**Cardiomyocyte Rev-erb alpha/beta knockout versus wild-type mouse heart ventricles at ZT6**

Rev-erb alpha and beta are nuclear receptors of the circadian clock that repress transcription. Here both were deleted specifically in cardiomyocytes. Ventricles from knockout and wild-type male mice were collected at ZT6, in the middle of the light (rest) phase, when the heart relies heavily on fatty acid oxidation. Metabolites were measured with a targeted LC-MS/MS panel.

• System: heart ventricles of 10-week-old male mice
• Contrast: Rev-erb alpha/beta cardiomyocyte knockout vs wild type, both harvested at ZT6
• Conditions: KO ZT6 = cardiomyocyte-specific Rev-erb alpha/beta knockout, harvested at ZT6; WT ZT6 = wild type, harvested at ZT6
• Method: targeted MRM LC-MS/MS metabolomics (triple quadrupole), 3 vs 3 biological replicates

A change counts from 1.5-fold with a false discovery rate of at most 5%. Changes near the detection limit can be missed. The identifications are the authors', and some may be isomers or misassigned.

Of 65 compounds compared, 2 were higher and 3 lower in “KO ZT6” than in “WT ZT6”.

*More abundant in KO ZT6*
molecule	factor	same direction in
Guanine	2×	3/3
Guanosine	1.8×	3/3

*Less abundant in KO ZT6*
molecule	factor	same direction in
CAR 8:0	3.3×	3/3
CAR 2:0	2.7×	3/3
CAR 3:0	2.3×	3/3

Acetyl-, propionyl- and octanoylcarnitine are lower in knockout hearts in the rest phase, which fits the reduced fatty acid oxidation described for these hearts. Guanine and guanosine are higher. The knockout hearts later develop dilation and failure, so some differences may reflect early remodelling as well as direct clock effects.